== Danio rerio top2b DNA topoisomerase 2 ==

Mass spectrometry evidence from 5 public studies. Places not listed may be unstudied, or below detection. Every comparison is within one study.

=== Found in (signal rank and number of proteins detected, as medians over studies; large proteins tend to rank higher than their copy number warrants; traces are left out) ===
- larva; no. 270 of 1300 (1 study)
- PAC2 cells; no. 990 of 6400 (1 study)
- larval trunk; no. 2500 of 5700 (1 study)
- ventricle; no. 2900 of 5000 (1 study)
- atrium; no. 3100 of 5300 (1 study)
- sperm; no. 3100 of 4700 (1 study)